PI 18:0_20:4;O3

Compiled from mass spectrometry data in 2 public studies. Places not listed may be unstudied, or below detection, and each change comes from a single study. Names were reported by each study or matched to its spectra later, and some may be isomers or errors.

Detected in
  MDA-MB-231 cells (Homo sapiens) [1 study]

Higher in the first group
  1 µM RSL3 vs DMSO, 2 h, in human MDA-MB-231 breast cancer cells: 4.1-fold (n=5)
  10 µM RSL3 vs DMSO, 2 h, in human MDA-MB-231 breast cancer cells: 5.4-fold (n=6)
  1 µM RSL3 vs DMSO, 2 h, in control shRNA cells, in human MDA-MB-231 breast cancer cells: 3.8-fold (n=3)
  10 µM RSL3 vs DMSO, 2 h, in control shRNA cells, in human MDA-MB-231 breast cancer cells: 4.7-fold (n=3)
  1 µM RSL3 (2 h) vs DMSO, in human MDA-MB-231 breast cancer cells: 11-fold (n=6)
  1 µM compound 1 (2 h) vs DMSO, in human MDA-MB-231 breast cancer cells: 41-fold (n=3)
  3 µM compound 1 (2 h) vs DMSO, in human MDA-MB-231 breast cancer cells: 52-fold (n=3)
  10 µM compound 1 (2 h) vs DMSO, in human MDA-MB-231 breast cancer cells: 79-fold (n=3); this study has 3 more such comparisons

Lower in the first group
  Zeb1 knockdown vs control shRNA, DMSO, 2 h, in human MDA-MB-231 breast cancer cells: 23-fold (n=3)
  Zeb1 knockdown vs control shRNA, 1 µM RSL3, 2 h, in human MDA-MB-231 breast cancer cells: 73-fold (n=3)
  RSL3 plus ferrostatin-1 vs RSL3 alone, 1 µM RSL3 for 2 h, in human MDA-MB-231 breast cancer cells: 16-fold (n=3)